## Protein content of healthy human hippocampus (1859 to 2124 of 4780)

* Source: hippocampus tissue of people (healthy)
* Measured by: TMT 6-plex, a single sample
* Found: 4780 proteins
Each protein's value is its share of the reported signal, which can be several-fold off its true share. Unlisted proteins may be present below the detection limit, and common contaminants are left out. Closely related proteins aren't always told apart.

gene,amount (ppm)
NCKIPSD,90
NAGK,90
COA3,90
SEC23IP,90
PLCG1,90
DOCK10,90
EFR3B,90
SLC4A1,90
SLC2A13,90
ZFYVE1,90
CDK5RAP3,89
CACNG8,89
EXOC6B,89
TUBA1C,89
PGP,89
BBOX1,89
SRSF3,89
CPPED1,89
PSMD7,89
NUDT21,89
LRRC59,89
BPHL,89
DDI2,89
AIF1L,88
CCAR2,88
H2AZ1,88
PDPK1,88
UBA3,88
PSMD8,88
RAB27B,88
DNAJC19,88
SFXN5,88
PCP4,87
PPT1,87
TST,87
PMVK,87
PIR,87
BPGM,87
SLC2A3,87
CPNE7,87
DCN,87
PLPPR4,87
GGA3,87
RPS20,86
SNU13,86
ARF5,86
PYCR3,86
RPL35A,86
INPP1,86
DAG1,86
CSK,86
RAB31,86
UFM1,86
CHMP5,86
CAPN5,86
GAMT,86
SULT4A1,86
CYLD,85
PURB,85
GC,85
MTSS2,85
UBFD1,85
HDAC11,85
MT1F,85
UBQLN2,85
PSMD10,84
TBC1D15,84
UBE2Q1,84
RPL13A,84
ARHGAP26,84
TXN2,84
SNX30,84
CCDC88A,84
TIMM13,84
CYRIA,84
COL4A1,83
RTN4IP1,83
CTTNBP2,83
RPS9,83
PTPRA,83
VCPIP1,83
RFK,83
TXNRD2,83
ACAN,83
GSTK1,83
PCYOX1,83
NPC2,83
SLC24A2,83
COL6A1,82
UBE2V2,82
HNRNPA0,82
RPL3,82
NF1,82
FAHD1,82
VPS45,82
GGA1,81
D2HGDH,81
RPL23A,81
NMT1,81
ETHE1,81
S100A11,81
CHP1,81
NLN,81
CDH13,81
PTBP2,80
ATAD1,80
CZIB,80
FN1,80
NUCKS1,80
CAMK1,80
NQO2,80
TPD52L1,80
ACAP2,79
ATG7,79
ARL8B,79
LAMA2,79
SYT12,79
TMED10,79
DMWD,79
FSD1L,79
MLC1,79
ELMO1,79
CISD2,79
UBE2D2,79
PRMT1,79
WDR13,79
UBAP2L,78
MSRA,78
SEPTIN10,78
EPN2,78
IPO7,78
HNMT,78
RRAS2,78
CCDC93,78
MGLL,78
S100A1,78
RPL19,78
PDK2,78
EGLN1,78
HOMER3,78
PON2,78
RABGEF1,77
GMFG,77
FXR2,77
VPS18,77
PGAM5,77
TATDN1,77
TWF1,77
HOOK3,77
ADAR,77
GFM1,77
RRBP1,77
RPA1,77
VBP1,77
DIRAS1,77
PMM1,77
USP47,77
ECPAS,77
PAM,77
LRPAP1,77
ATCAY,77
C2CD5,77
CBX1,77
IQGAP1,77
PSMD9,76
MIX23,76
VAC14,76
BCKDHB,76
PRRT2,76
ADCYAP1R1,76
TMX3,76
GAD1,76
MTX3,76
HEBP2,76
CCNY,76
CPT2,76
ADH1B,76
PNPLA8,75
DNM2,75
VPS50,75
C11orf68,75
DNAJC7,75
GSKIP,75
HBS1L,75
CCDC22,75
PRPSAP1,75
GABRB3,75
GAK,75
UBE2Z,75
DOCK9,74
UTRN,74
NLGN2,74
WASHC5,74
SMAP1,74
HSPB8,74
PRKACA,74
MACROH2A1,74
ACTR1B,74
AIDA,74
UCHL3,74
SPAG9,74
DCUN1D1,74
SUMO2,74
TXNDC12,73
TMEM65,73
PITPNB,73
PPP6R2,73
PSD,73
TBC1D17,73
TRMT10C,73
APOL2,73
SMS,73
TBK1,73
PCK2,73
RPS23,73
COQ9,73
CLINT1,73
DTD1,73
SHISA6,73
PLEKHA2,73
TACC1,73
HERC4,72
RPL18,72
RANBP2,72
RAE1,72
NECAB1,72
NDUFS7,72
GUCY1A2,72
UQCRH,72
CAPS,72
ILF2,72
TSNAX,72
RBSN,71
PANK2,71
GBA1,71
SF3B2,71
ADPRS,71
STK32C,71
CHMP2B,71
ZYX,71
MTURN,71
UBE2I,71
EIF4A1,71
RAP1A,70
SIRT5,70
FIS1,70
SERPING1,70
DIP2C,70
ORM2,70
PEF1,70
FHIT,70
SLC25A6,70
GALK1,70
EIF2S2,70
COL18A1,70
DGKG,70
SORT1,70
SCN3B,70
SAFB,70
OXSR1,69
ATP2C1,69
PGAM2,69
EMD,69
ISOC2,69
FAM162A,69
FAM98A,69